CHLRE_01g044800v5 (formate C-acetyltransferase), Chlamydomonas reinhardtii

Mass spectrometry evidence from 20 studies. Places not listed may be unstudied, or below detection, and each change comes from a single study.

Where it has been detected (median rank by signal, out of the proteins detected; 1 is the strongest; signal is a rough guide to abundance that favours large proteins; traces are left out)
* cultured cells | no. 100 of 2300 (15 studies, middle half 60 to 190)

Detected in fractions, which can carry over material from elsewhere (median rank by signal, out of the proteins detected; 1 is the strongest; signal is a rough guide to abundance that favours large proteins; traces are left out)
* cultured cells, mitochondria | no. 22 of 600 (1 study)
* cultured cells, thylakoids | no. 140 of 2200 (1 study)
* cultured cells, thylakoid membranes | no. 120 of 1300 (1 study)
* cilia | no. 140 of 1100 (1 study)
* cultured cells, membranes | no. 260 of 1800 (1 study)

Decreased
* phot mutant vs wild type, in Chlamydomonas reinhardtii CC-125 cells grown photoautotrophically in HSM medium under low light: 2.8× (n=3)

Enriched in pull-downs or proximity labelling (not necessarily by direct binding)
* uL5c-HA pull-down vs untagged control, both after 15 min at 40 °C, in anti-HA pull-downs of plastid ribosomes (uL5c-HA) from Chlamydomonas reinhardtii CC-1690 cells vs anti-HA pull-downs from Chlamydomonas reinhardtii CC-1690 cells without HA-tagged protein: 5× (n=3)

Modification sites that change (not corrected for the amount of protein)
* S722 phosphorylation (CHLRE_01g044800v5): PetD ΔN vs wild type, in Chlamydomonas reinhardtii cells: 4.5× higher (n=4)